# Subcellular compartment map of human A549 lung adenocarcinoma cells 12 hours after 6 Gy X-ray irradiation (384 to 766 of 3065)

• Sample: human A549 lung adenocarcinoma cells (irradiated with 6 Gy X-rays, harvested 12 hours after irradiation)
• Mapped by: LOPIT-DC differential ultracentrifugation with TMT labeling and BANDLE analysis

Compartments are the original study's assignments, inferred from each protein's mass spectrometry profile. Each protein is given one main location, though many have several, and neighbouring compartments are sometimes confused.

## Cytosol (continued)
• CALCOCO2 (Calcium-binding and coiled-coil domain-containing protein 2) [Q13137]
• CAMK1D (Calcium/calmodulin-dependent protein kinase type 1D) [Q8IU85]
• CAMKK1 (Calcium/calmodulin-dependent protein kinase kinase 1) [Q8N5S9]
• CAND1 (Cullin-associated NEDD8-dissociated protein 1) [Q86VP6]
• CAP1 (Adenylyl cyclase-associated protein 1) [Q01518] | UniProt's location: cell membrane
• CAP2 (Adenylyl cyclase-associated protein 2) [P40123] | UniProt's location: cell membrane
• CAPG (Macrophage-capping protein) [P40121]
• CAPN1 (Calpain-1 catalytic subunit) [P07384]
• CAPN2 (Calpain-2 catalytic subunit) [P17655]
• CAPNS1 (Calpain small subunit 1) [P04632]
• CARHSP1 (Calcium-regulated heat-stable protein 1) [Q9Y2V2]
• CARM1 (Histone-arginine methyltransferase CARM1) [Q86X55]
• CARS1 (Cysteine--tRNA ligase, cytoplasmic) [P49589]
• CASP6 (Caspase-6) [P55212]
• CASP7 (Caspase-7) [P55210]
• CASP8 (Caspase-8) [Q14790]
• CBFB (Core-binding factor subunit beta) [Q13951] | UniProt's location: nucleus
• CBR1 (Carbonyl reductase [NADPH] 1) [P16152]
• CBR3 (Carbonyl reductase [NADPH] 3) [O75828]
• CC2D1B (Coiled-coil and C2 domain-containing protein 1B) [Q5T0F9] | UniProt's location: nucleus
• CCAR2 (Cell cycle and apoptosis regulator protein 2) [Q8N163]
• CCDC25 (Coiled-coil domain-containing protein 25) [Q86WR0] | UniProt's location: cell membrane and endomembrane system
• CCDC43 (Coiled-coil domain-containing protein 43) [Q96MW1]
• CCDC6 (Coiled-coil domain-containing protein 6) [Q16204]
• CCDC91 (Coiled-coil domain-containing protein 91) [Q7Z6B0] | UniProt's location: membrane and Golgi
• CCDC97 (Coiled-coil domain-containing protein 97) [Q96F63] | UniProt's location: nucleus
• CCS (Copper chaperone for superoxide dismutase) [O14618]
• CDC37 (Hsp90 co-chaperone Cdc37) [Q16543]
• CDC42 (Cell division control protein 42 homolog) [P60953]
• CDK1 (Cyclin-dependent kinase 1) [P06493]
• CDK11B (Cyclin-dependent kinase 11B) [P21127]
• CDK2 (Cyclin-dependent kinase 2) [P24941]
• CDK5 (Cyclin-dependent kinase 5) [Q00535]
• CDK6 (Cyclin-dependent kinase 6) [Q00534]
• CDKN1A (Cyclin-dependent kinase inhibitor 1) [P38936]
• CDKN1B (Cyclin-dependent kinase inhibitor 1B) [P46527]
• CEP290 (Centrosomal protein of 290 kDa) [O15078]
• CERS5 (Ceramide synthase 5) [Q8N5B7] | UniProt's location: endoplasmic reticulum
• CERT1 (Ceramide transfer protein) [Q9Y5P4]
• CFAP36 (Cilia- and flagella-associated protein 36) [Q96G28]
• CFAP418 (Cilia- and flagella-associated protein 418) [Q96NL8]
• CFDP1 (Craniofacial development protein 1) [Q9UEE9] | UniProt's location: chromosome and centromere
• CFL1 (Cofilin-1) [P23528]
• CFL2 (Cofilin-2) [Q9Y281]
• CHMP3 (Charged multivesicular body protein 3) [Q9Y3E7]
• CHMP4A (Charged multivesicular body protein 4a) [Q9BY43]
• CHMP4B (Charged multivesicular body protein 4b) [Q9H444]
• CHMP5 (Charged multivesicular body protein 5) [Q9NZZ3]
• CHORDC1 (Cysteine and histidine-rich domain-containing protein 1) [Q9UHD1]
• CHRAC1 (Chromatin accessibility complex protein 1) [Q9NRG0] | UniProt's location: nucleus
• CHUK (Inhibitor of nuclear factor kappa-B kinase subunit alpha) [O15111]
• CIAO1 (Probable cytosolic iron-sulfur protein assembly protein CIAO1) [O76071]
• CIAO2B (Cytosolic iron-sulfur assembly component 2B) [Q9Y3D0]
• CIAO3 (Cytosolic iron-sulfur assembly component 3) [Q9H6Q4]
• CIAPIN1 (Anamorsin) [Q6FI81]
• CIP2A (Protein CIP2A) [Q8TCG1]
• CLIC1 (Chloride intracellular channel protein 1) [O00299]
• CLIC4 (Chloride intracellular channel protein 4) [Q9Y696]
• CLIP1 (CAP-Gly domain-containing linker protein 1) [P30622]
• CLNS1A (Methylosome subunit pICln) [P54105]
• CLTA (Clathrin light chain A) [P09496]
• CLTB (Clathrin light chain B) [P09497]
• CMBL (Carboxymethylenebutenolidase homolog) [Q96DG6]
• CMPK1 (UMP-CMP kinase) [P30085]
• CNBP (CCHC-type zinc finger nucleic acid binding protein) [P62633]
• CNDP2 (Cytosolic non-specific dipeptidase) [Q96KP4]
• COASY (Bifunctional coenzyme A synthase) [Q13057]
• COG2 (Conserved oligomeric Golgi complex subunit 2) [Q14746] | UniProt's location: Golgi
• COG3 (Conserved oligomeric Golgi complex subunit 3) [Q96JB2] | UniProt's location: Golgi
• COG5 (Conserved oligomeric Golgi complex subunit 5) [Q9UP83]
• COG6 (Conserved oligomeric Golgi complex subunit 6) [Q9Y2V7] | UniProt's location: Golgi
• COG8 (Conserved oligomeric Golgi complex subunit 8) [Q96MW5] | UniProt's location: Golgi
• COMMD1 (COMM domain-containing protein 1) [Q8N668]
• COMMD3 (COMM domain-containing protein 3) [Q9UBI1]
• COMMD6 (COMM domain-containing protein 6) [Q7Z4G1]
• COPB1 (Coatomer subunit beta) [P53618]
• COPE (Coatomer subunit epsilon) [O14579]
• COPG1 (Coatomer subunit gamma-1) [Q9Y678]
• COPG2 (Coatomer subunit gamma-2) [Q9UBF2]
• COPRS (Coordinator of PRMT5 and differentiation stimulator) [Q9NQ92] | UniProt's location: nucleus
• COPS2 (COP9 signalosome complex subunit 2) [P61201]
• COPS3 (COP9 signalosome complex subunit 3) [Q9UNS2]
• COPS4 (COP9 signalosome complex subunit 4) [Q9BT78]
• COPS5 (COP9 signalosome complex subunit 5) [Q92905]
• COPS6 (COP9 signalosome complex subunit 6) [Q7L5N1]
• COPS7A (COP9 signalosome complex subunit 7a) [Q9UBW8]
• COPS7B (COP9 signalosome complex subunit 7b) [Q9H9Q2]
• COPS8 (COP9 signalosome complex subunit 8) [Q99627]
• COPZ1 (Coatomer subunit zeta-1) [P61923]
• CORO7 (Coronin-7) [P57737]
• COTL1 (Coactosin-like protein) [Q14019]
• CPLX2 (Complexin-2) [Q6PUV4]
• CPNE1 (Copine-1) [Q99829]
• CPNE2 (Copine-2) [Q96FN4]
• CPNE3 (Copine-3) [O75131]
• CPPED1 (Serine/threonine-protein phosphatase CPPED1) [Q9BRF8]
• CRIP1 (Cysteine-rich protein 1) [P50238]
• CRK (Adapter molecule crk) [P46108]
• CRKL (Crk-like protein) [P46109]
• CRLF3 (Cytokine receptor-like factor 3) [Q8IUI8]
• CSE1L (Exportin-2) [P55060]
• CSK (Tyrosine-protein kinase CSK) [P41240]
• CSNK2A1 (Casein kinase II subunit alpha) [P68400] | UniProt's location: nucleus
• CSNK2A2 (Casein kinase II subunit alpha') [P19784]
• CSNK2B (Casein kinase II subunit beta) [P67870] | UniProt's location: nucleus
• CSTB (Cystatin-B) [P04080]
• CTDP1 (RNA polymerase II subunit A C-terminal domain phosphatase) [Q9Y5B0]
• CTPS1 (CTP synthase 1) [P17812]
• CTTN (Src substrate cortactin) [Q14247]
• CTTNBP2NL (CTTNBP2 N-terminal-like protein) [Q9P2B4]
• CTU2 (Cytoplasmic tRNA 2-thiolation protein 2) [Q2VPK5]
• CUEDC2 (CUE domain-containing protein 2) [Q9H467]
• CUL2 (Cullin-2) [Q13617] | UniProt's location: nucleus
• CUTA (Protein CutA) [O60888]
• CWC27 (Spliceosome-associated protein CWC27 homolog) [Q6UX04] | UniProt's location: nucleus
• CXorf38 (Uncharacterized protein CXorf38) [Q8TB03]
• CYRIB (CYFIP-related Rac1 interactor B) [Q9NUQ9] | UniProt's location: membrane and mitochondrion
• CZIB (CXXC motif containing zinc binding protein) [Q9NWV4]
• DBI (Acyl-CoA-binding protein) [P07108] | UniProt's location: endoplasmic reticulum and Golgi
• DBNL (Drebrin-like protein) [Q9UJU6]
• DCAF1 (DDB1- and CUL4-associated factor 1) [Q9Y4B6]
• DCK (Deoxycytidine kinase) [P27707] | UniProt's location: nucleus
• DCPS (m7GpppX diphosphatase) [Q96C86]
• DCTD (Deoxycytidylate deaminase) [P32321]
• DCTPP1 (dCTP pyrophosphatase 1) [Q9H773]
• DDAH1 (N(G),N(G)-dimethylarginine dimethylaminohydrolase 1) [O94760]
• DDAH2 (Putative hydrolase DDAH2) [O95865]
• DDHD2 (Triacylglycerol hydrolase DDHD2) [O94830]
• DDI2 (Protein DDI1 homolog 2) [Q5TDH0]
• DDT (D-dopachrome decarboxylase) [P30046]
• DENND4C (DENN domain-containing protein 4C) [Q5VZ89]
• DFFA (DNA fragmentation factor subunit alpha) [O00273]
• DHX15 (ATP-dependent RNA helicase DHX15) [O43143] | UniProt's location: nucleus and nucleolus
• DIAPH1 (Protein diaphanous homolog 1) [O60610]
• DIS3L2 (DIS3-like exonuclease 2) [Q8IYB7]
• DLGAP4 (Disks large-associated protein 4) [Q9Y2H0] | UniProt's location: membrane
• DNAAF2 (Protein kintoun) [Q9NVR5]
• DNAAF5 (Dynein axonemal assembly factor 5) [Q86Y56]
• DNAJA1 (DnaJ homolog subfamily A member 1) [P31689]
• DNAJA2 (DnaJ homolog subfamily A member 2) [O60884] | UniProt's location: membrane
• DNAJC12 (DnaJ homolog subfamily C member 12) [Q9UKB3]
• DNM1L (Dynamin-1-like protein) [O00429]
• DNPEP (Aspartyl aminopeptidase) [Q9ULA0]
• DNPH1 (5-hydroxymethyl-dUMP N-hydrolase) [O43598]
• DOHH (Deoxyhypusine hydroxylase) [Q9BU89]
• DPH2 (2-(3-amino-3-carboxypropyl)histidine synthase subunit 2) [Q9BQC3]
• DPP3 (Dipeptidyl peptidase 3) [Q9NY33]
• DPP9 (Dipeptidyl peptidase 9) [Q86TI2]
• DPYSL2 (Dihydropyrimidinase-related protein 2) [Q16555]
• DPYSL3 (Dihydropyrimidinase-related protein 3) [Q14195]
• DPYSL5 (Dihydropyrimidinase-related protein 5) [Q9BPU6]
• DR1 (Protein Dr1) [Q01658] | UniProt's location: nucleus
• DRAP1 (Dr1-associated corepressor) [Q14919] | UniProt's location: nucleus
• DSTN (Destrin) [P60981]
• DTD1 (D-aminoacyl-tRNA deacylase 1) [Q8TEA8]
• DTWD1 (tRNA-uridine aminocarboxypropyltransferase 1) [Q8N5C7] | UniProt's location: nucleus
• DTYMK (Thymidylate kinase) [P23919]
• DUS3L (tRNA-dihydrouridine(47) synthase [NAD(P)(+)]-like) [Q96G46]
• DUSP23 (Dual specificity protein phosphatase 23) [Q9BVJ7]
• DUSP3 (Dual specificity protein phosphatase 3) [P51452]
• DVL2 (Segment polarity protein dishevelled homolog DVL-2) [O14641]
• EEF2K (Eukaryotic elongation factor 2 kinase) [O00418]
• EFHD2 (EF-hand domain-containing protein D2) [Q96C19] | UniProt's location: membrane raft
• EHBP1 (EH domain-binding protein 1) [Q8NDI1]
• EIF1AD (Probable RNA-binding protein EIF1AD) [Q8N9N8] | UniProt's location: nucleus
• EIF2B1 (Translation initiation factor eIF2B subunit alpha) [Q14232]
• EIF4EBP1 (Eukaryotic translation initiation factor 4E-binding protein 1) [Q13541]
• ELAC2 (Zinc phosphodiesterase ELAC protein 2) [Q9BQ52] | UniProt's location: mitochondrion and nucleus
• ELOB (Elongin-B) [Q15370] | UniProt's location: nucleus
• ELOC (Elongin-C) [Q15369] | UniProt's location: nucleus
• ELP2 (Elongator complex protein 2) [Q6IA86]
• ELP5 (Elongator complex protein 5) [Q8TE02]
• EML2 (Echinoderm microtubule-associated protein-like 2) [O95834]
• ENO1 (Alpha-enolase) [P06733]
• ENO2 (Gamma-enolase) [P09104]
• ENO3 (Beta-enolase) [P13929]
• ENOPH1 (Enolase-phosphatase E1) [Q9UHY7]
• ENSA (Alpha-endosulfine) [O43768]
• EPB41 (Protein 4.1) [P11171]
• EPS15 (Epidermal growth factor receptor substrate 15) [P42566]
• EPS8L2 (Epidermal growth factor receptor kinase substrate 8-like protein 2) [Q9H6S3]
• ESD (S-formylglutathione hydrolase) [P10768]
• ETNK1 (Ethanolamine kinase 1) [Q9HBU6]
• FABP5 (Fatty acid-binding protein 5) [Q01469]
• FADD (FAS-associated death domain protein) [Q13158]
• FAF1 (FAS-associated factor 1) [Q9UNN5] | UniProt's location: nucleus
• FAH (Fumarylacetoacetase) [P16930]
• FAM107B (Protein FAM107B) [Q9H098]
• FAM114A1 (Protein NOXP20) [Q8IWE2]
• FAM114A2 (Protein FAM114A2) [Q9NRY5]
• FAM169A (Soluble lamin-associated protein of 75 kDa) [Q9Y6X4] | UniProt's location: nucleus
• FASN (Fatty acid synthase) [P49327]
• FBLIM1 (Filamin-binding LIM protein 1) [Q8WUP2]
• FBXO2 (F-box only protein 2) [Q9UK22]
• FBXO21 (F-box only protein 21) [O94952]
• FBXO22 (F-box only protein 22) [Q8NEZ5]
• FBXO4 (F-box only protein 4) [Q9UKT5]
• FBXO6 (F-box only protein 6) [Q9NRD1]
• FBXO7 (F-box only protein 7) [Q9Y3I1]
• FCHO2 (F-BAR domain only protein 2) [Q0JRZ9] | UniProt's location: membrane and clathrin-coated pit
• FDPS (Farnesyl pyrophosphate synthase) [P14324]
• FHIP2A (FHF complex subunit HOOK interacting protein 2A) [Q5W0V3]
• FHL1 (Four and a half LIM domains protein 1) [Q13642]
• FHL2 (Four and a half LIM domains protein 2) [Q14192]
• FKBP1A (Peptidyl-prolyl cis-trans isomerase FKBP1A) [P62942]
• FKBP4 (Peptidyl-prolyl cis-trans isomerase FKBP4) [Q02790]
• FKBP5 (Peptidyl-prolyl cis-trans isomerase FKBP5) [Q13451]
• FLNB (Filamin-B) [O75369]
• FLNC (Filamin-C) [Q14315]
• FN3KRP (Ketosamine-3-kinase) [Q9HA64]
• FNBP1 (Formin-binding protein 1) [Q96RU3]
• FNTA (Protein farnesyltransferase/geranylgeranyltransferase type-1 subunit alpha) [P49354]
• FNTB (Protein farnesyltransferase subunit beta) [P49356]
• FOXK1 (Forkhead box protein K1) [P85037]
• FSCN1 (Fascin) [Q16658]
• FTO (Alpha-ketoglutarate-dependent dioxygenase FTO) [Q9C0B1]
• G6PD (Glucose-6-phosphate 1-dehydrogenase) [P11413]
• GAB1 (GRB2-associated-binding protein 1) [Q13480]
• GABPB1 (GA-binding protein subunit beta-1) [Q06547] | UniProt's location: nucleus
• GALE (UDP-glucose 4-epimerase) [Q14376]
• GALK1 (Galactokinase) [P51570]
• GALK2 (N-acetylgalactosamine kinase) [Q01415]
• GALM (Galactose mutarotase) [Q96C23]
• GAMT (Guanidinoacetate N-methyltransferase) [Q14353]
• GAN (Gigaxonin) [Q9H2C0]
• GAPVD1 (GTPase-activating protein and VPS9 domain-containing protein 1) [Q14C86] | UniProt's location: membrane and endosome
• GARS1 (Glycine--tRNA ligase) [P41250]
• GART (Trifunctional purine biosynthetic protein adenosine-3) [P22102]
• GBE1 (1,4-alpha-glucan-branching enzyme) [Q04446]
• GBF1 (Golgi-specific brefeldin A-resistance guanine nucleotide exchange factor 1) [Q92538]
• GCLC (Glutamate--cysteine ligase catalytic subunit) [P48506]
• GCLM (Glutamate--cysteine ligase regulatory subunit) [P48507]
• GDI1 (Rab GDP dissociation inhibitor alpha) [P31150]
• GDI2 (Rab GDP dissociation inhibitor beta) [P50395]
• GET3 (ATPase GET3) [O43681]
• GET4 (Golgi to ER traffic protein 4 homolog) [Q7L5D6]
• GFPT1 (Glutamine--fructose-6-phosphate aminotransferase [isomerizing] 1) [Q06210]
• GFPT2 (Glutamine--fructose-6-phosphate aminotransferase [isomerizing] 2) [O94808]
• GFUS (GDP-L-fucose synthase) [Q13630]
• GGA1 (ADP-ribosylation factor-binding protein GGA1) [Q9UJY5] | UniProt's location: Golgi and endosome membrane
• GGA2 (ADP-ribosylation factor-binding protein GGA2) [Q9UJY4] | UniProt's location: Golgi and endosome membrane
• GGCT (Gamma-glutamylcyclotransferase) [O75223]
• GID8 (Glucose-induced degradation protein 8 homolog) [Q9NWU2]
• GIGYF1 (GRB10-interacting GYF protein 1) [O75420]
• GLO1 (Lactoylglutathione lyase) [Q04760]
• GLOD4 (Glyoxalase domain-containing protein 4) [Q9HC38] | UniProt's location: mitochondrion
• GLRX (Glutaredoxin-1) [P35754]
• GLRX3 (Glutaredoxin-3) [O76003]
• GLTP (Glycolipid transfer protein) [Q9NZD2]
• GMFB (Glia maturation factor beta) [P60983]
• GMPPA (Mannose-1-phosphate guanylyltransferase regulatory subunit alpha) [Q96IJ6]
• GMPPB (Mannose-1-phosphate guanylyltransferase catalytic subunit beta) [Q9Y5P6]
• GMPR2 (GMP reductase 2) [Q9P2T1]
• GMPS (GMP synthase [glutamine-hydrolyzing]) [P49915]
• GNE (Bifunctional UDP-N-acetylglucosamine 2-epimerase/N-acetylmannosamine kinase) [Q9Y223]
• GNL1 (Guanine nucleotide-binding protein-like 1) [P36915]
• GNPDA1 (Glucosamine-6-phosphate deaminase 1) [P46926]
• GOLGA3 (Golgin subfamily A member 3) [Q08378]
• GON7 (EKC/KEOPS complex subunit GON7) [Q9BXV9] | UniProt's location: nucleus
• GOPC (Golgi-associated PDZ and coiled-coil motif-containing protein) [Q9HD26]
• GORASP2 (Golgi reassembly-stacking protein 2) [Q9H8Y8] | UniProt's location: Golgi and endoplasmic reticulum
• GOT1 (Aspartate aminotransferase, cytoplasmic) [P17174]
• GPATCH2 (G patch domain-containing protein 2) [Q9NW75] | UniProt's location: nucleus and nucleolus
• GPCPD1 (Glycerophosphocholine phosphodiesterase GPCPD1) [Q9NPB8]
• GPD1L (Glycerol-3-phosphate dehydrogenase 1-like protein) [Q8N335]
• GPHN (Gephyrin) [Q9NQX3]
• GPI (Glucose-6-phosphate isomerase) [P06744]
• GPRC5C (G-protein coupled receptor family C group 5 member C) [Q9NQ84]
• GPS1 (COP9 signalosome complex subunit 1) [Q13098]
• GRB2 (Growth factor receptor-bound protein 2) [P62993]
• GRHPR (Glyoxylate reductase/hydroxypyruvate reductase) [Q9UBQ7]
• GRIPAP1 (GRIP1-associated protein 1) [Q4V328] | UniProt's location: early endosome membrane and recycling endosome membrane
• GSDME (Gasdermin-E) [O60443]
• GSPT1 (Eukaryotic peptide chain release factor GTP-binding subunit ERF3A) [P15170]
• GSPT2 (Eukaryotic peptide chain release factor GTP-binding subunit ERF3B) [Q8IYD1]
• GSR (Glutathione reductase, mitochondrial) [P00390]
• GSS (Glutathione synthetase) [P48637]
• GSTCD (Glutathione S-transferase C-terminal domain-containing protein) [Q8NEC7]
• GSTM3 (Glutathione S-transferase Mu 3) [P21266]
• GSTO1 (Glutathione S-transferase omega-1) [P78417]
• GTF2F1 (General transcription factor IIF subunit 1) [P35269] | UniProt's location: nucleus
• GTF2F2 (General transcription factor IIF subunit 2) [P13984] | UniProt's location: nucleus
• HAGH (Hydroxyacylglutathione hydrolase, mitochondrial) [Q16775]
• HAT1 (Histone acetyltransferase type B catalytic subunit) [O14929]
• HDAC4 (Histone deacetylase 4) [P56524]
• HDAC6 (Protein deacetylase HDAC6) [Q9UBN7]
• HDDC2 (5'-deoxynucleotidase HDDC2) [Q7Z4H3]
• HDDC3 (Guanosine-3',5'-bis(diphosphate) 3'-pyrophosphohydrolase MESH1) [Q8N4P3]
• HDGF (Hepatoma-derived growth factor) [P51858]
• HDGFL2 (Hepatoma-derived growth factor-related protein 2) [Q7Z4V5]
• HDHD2 (Haloacid dehalogenase-like hydrolase domain-containing protein 2) [Q9H0R4]
• HEATR3 (HEAT repeat-containing protein 3) [Q7Z4Q2]
• HEATR5A (HEAT repeat-containing protein 5A) [Q86XA9]
• HEATR6 (HEAT repeat-containing protein 6) [Q6AI08]
• HEBP2 (Heme-binding protein 2) [Q9Y5Z4]
• HECTD1 (E3 ubiquitin-protein ligase HECTD1) [Q9ULT8]
• HERC4 (Probable E3 ubiquitin-protein ligase HERC4) [Q5GLZ8]
• HGH1 (Protein HGH1 homolog) [Q9BTY7]
• HIF1AN (Hypoxia-inducible factor 1-alpha inhibitor) [Q9NWT6]
• HINT1 (Adenosine 5'-monophosphoramidase HINT1) [P49773]
• HMBS (Porphobilinogen deaminase) [P08397]
• HPCAL1 (Hippocalcin-like protein 1) [P37235] | UniProt's location: membrane
• HPRT1 (Hypoxanthine-guanine phosphoribosyltransferase) [P00492]
• HS1BP3 (HCLS1-binding protein 3) [Q53T59]
• HSBP1 (Heat shock factor-binding protein 1) [O75506] | UniProt's location: nucleus
• HSF1 (Heat shock factor protein 1) [Q00613]
• HSP90AA1 (Heat shock protein HSP 90-alpha) [P07900]
• HSP90AB1 (Heat shock protein HSP 90-beta) [P08238]
• HSP90AB4P (Putative heat shock protein HSP 90-beta 4) [Q58FF6]
• HSPA1A (Heat shock 70 kDa protein 1A) [P0DMV8]
• HSPA2 (Heat shock-related 70 kDa protein 2) [P54652]
• HSPA4 (Heat shock 70 kDa protein 4) [P34932]
• HSPA4L (Heat shock 70 kDa protein 4L) [O95757]
• HSPA8 (Heat shock cognate 71 kDa protein) [P11142]
• HSPB1 (Heat shock protein beta-1) [P04792]
• HSPBP1 (Hsp70-binding protein 1) [Q9NZL4]
• HSPH1 (Heat shock protein 105 kDa) [Q92598]
• HTT (Huntingtin) [P42858]
• HUWE1 (E3 ubiquitin-protein ligase HUWE1) [Q7Z6Z7]
• IAH1 (Isoamyl acetate-hydrolyzing esterase 1 homolog) [Q2TAA2]
• IDE (Insulin-degrading enzyme) [P14735]
• IDH1 (Isocitrate dehydrogenase [NADP] cytoplasmic) [O75874]
• IDI1 (Isopentenyl-diphosphate Delta-isomerase 1) [Q13907] | UniProt's location: peroxisome
• IFI35 (Interferon-induced 35 kDa protein) [P80217]
• IFT27 (Intraflagellar transport protein 27 homolog) [Q9BW83]
• IGBP1 (Immunoglobulin-binding protein 1) [P78318]
• IKBKB (Inhibitor of nuclear factor kappa-B kinase subunit beta) [O14920]
• IKBKG (NF-kappa-B essential modulator) [Q9Y6K9]
• IL18 (Interleukin-18) [Q14116]
• IMPA1 (Inositol monophosphatase 1) [P29218]
• IMPDH1 (Inosine-5'-monophosphate dehydrogenase 1) [P20839]
• IMPDH2 (Inosine-5'-monophosphate dehydrogenase 2) [P12268]
• IMUP (Immortalization up-regulated protein) [Q9GZP8] | UniProt's location: nucleus
• IPO4 (Importin-4) [Q8TEX9]
• IPO5 (Importin-5) [O00410]
• IPO7 (Importin-7) [O95373]
• IPO9 (Importin-9) [Q96P70]
• IQGAP1 (Ras GTPase-activating-like protein IQGAP1) [P46940]
• IRF3 (Interferon regulatory factor 3) [Q14653]
• IRGQ (Immunity-related GTPase family Q protein) [Q8WZA9]
• IRS2 (Insulin receptor substrate 2) [Q9Y4H2]
• ISOC1 (Isochorismatase domain-containing protein 1) [Q96CN7]
• ISYNA1 (Inositol-3-phosphate synthase 1) [Q9NPH2]
• ITPA (Inosine triphosphate pyrophosphatase) [Q9BY32]
• ITPK1 (Inositol-tetrakisphosphate 1-kinase) [Q13572]
• IVNS1ABP (Influenza virus NS1A-binding protein) [Q9Y6Y0]
• IWS1 (Protein IWS1 homolog) [Q96ST2] | UniProt's location: nucleus
• JMJD6 (Bifunctional arginine demethylase and lysyl-hydroxylase JMJD6) [Q6NYC1]
• JPT1 (Jupiter microtubule associated homolog 1) [Q9UK76]
• JPT2 (Jupiter microtubule associated homolog 2) [Q9H910]
• KCTD9 (BTB/POZ domain-containing protein KCTD9) [Q7L273]
• KIAA1143 (Uncharacterized protein KIAA1143) [Q96AT1]
• KIF13A (Kinesin-like protein KIF13A) [Q9H1H9]
• KIF13B (Kinesin-like protein KIF13B) [Q9NQT8]
• KLC1 (Kinesin light chain 1) [Q07866]
• KLC4 (Kinesin light chain 4) [Q9NSK0]
• KNTC1 (Kinetochore-associated protein 1) [P50748]
• KPNA1 (Importin subunit alpha-5) [P52294]
• KPNA2 (Importin subunit alpha-1) [P52292]
• KPNA3 (Importin subunit alpha-4) [O00505]
• KPNA4 (Importin subunit alpha-3) [O00629]
• KPNA6 (Importin subunit alpha-7) [O60684]
• KPNB1 (Importin subunit beta-1) [Q14974]
• KYNU (Kynureninase) [Q16719]
• L3HYPDH (Trans-3-hydroxy-L-proline dehydratase) [Q96EM0]
• LAGE3 (EKC/KEOPS complex subunit LAGE3) [Q14657]
• LARS1 (Leucine--tRNA ligase, cytoplasmic) [Q9P2J5]
• LASP1 (LIM and SH3 domain protein 1) [Q14847]
• LDHA (L-lactate dehydrogenase A chain) [P00338]
• LDHB (L-lactate dehydrogenase B chain) [P07195]
• LEO1 (RNA polymerase-associated protein LEO1) [Q8WVC0] | UniProt's location: nucleus
• LGALS1 (Galectin-1) [P09382]
• LGALSL (Galectin-related protein) [Q3ZCW2]
• LIG1 (DNA ligase 1) [P18858] | UniProt's location: nucleus
• LIMCH1 (LIM and calponin homology domains-containing protein 1) [Q9UPQ0]
• LIMD1 (LIM domain-containing protein 1) [Q9UGP4]
• LMCD1 (LIM and cysteine-rich domains protein 1) [Q9NZU5]
• LPP (Lipoma-preferred partner) [Q93052]
• LRBA (Lipopolysaccharide-responsive and beige-like anchor protein) [P50851] | UniProt's location: cell membrane and endoplasmic reticulum
• LRRC14 (Leucine-rich repeat-containing protein 14) [Q15048]
• LRRC20 (Leucine-rich repeat-containing protein 20) [Q8TCA0]
• LRRC40 (Leucine-rich repeat-containing protein 40) [Q9H9A6]
• LRSAM1 (E3 ubiquitin-protein ligase LRSAM1) [Q6UWE0]